== Mus musculus Protein APCDD1 (Apcdd1) ==

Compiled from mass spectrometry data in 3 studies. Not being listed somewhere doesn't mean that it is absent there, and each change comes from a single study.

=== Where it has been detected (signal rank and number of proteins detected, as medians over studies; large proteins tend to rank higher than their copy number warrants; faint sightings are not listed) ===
- subcutaneous adipose tissue [rank 4500 of 8700 (1 study)]
- visceral adipose tissue [rank 5000 of 8700 (1 study)]

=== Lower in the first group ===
- mouse EPP2 pancreatic cancer cells with doxycycline-induced Cas9 | Ctu1 knockout vs control, both with 50 nM rapamycin | 1.5-fold (n=5)

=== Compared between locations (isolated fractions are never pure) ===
- Mus musculus | brain capillary fraction vs whole brain lysate | quantified only in brain capillaries (n=4)